Title: Calcium-activated chloride channel regulator 1 (Clca1), Rattus norvegicus [A0A0G2JWX9]

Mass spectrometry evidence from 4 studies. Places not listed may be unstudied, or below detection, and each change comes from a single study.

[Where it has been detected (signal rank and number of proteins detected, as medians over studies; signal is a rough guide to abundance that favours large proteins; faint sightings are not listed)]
- bronchoalveolar lavage fluid — rank 14 of 470 (1 study)
- intestinal fluid — rank 39 of 480 (1 study)
- colon — rank 100 of 1800 (1 study)

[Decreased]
- colonic epithelial cells isolated from male Wistar Munich rats | bile acid diet (1% w/w, 10 days) vs control diet | 1.8× (n=5)